## CAVIN2 Caveolae associated protein 2 in Equus caballus

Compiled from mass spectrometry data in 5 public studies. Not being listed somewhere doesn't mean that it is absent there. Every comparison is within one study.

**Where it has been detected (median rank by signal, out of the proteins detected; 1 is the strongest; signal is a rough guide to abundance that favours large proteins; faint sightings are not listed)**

- right ventricle [rank 170 of 4600 (1 study)]
- left atrium [rank 330 of 3100 (3 studies, 190 to 700)]
- right atrium [rank 500 of 3900 (2 studies, 160 to 840)]
- superficial digital flexor tendon [rank 560 of 4600 (1 study)]
- left ventricle [rank 540 of 3600 (2 studies, 170 to 920)]
- deep digital flexor tendon [rank 640 of 3900 (1 study)]
- common digital extensor tendon [rank 640 of 3800 (1 study)]
- endometrium [rank 1400 of 2000 (1 study)]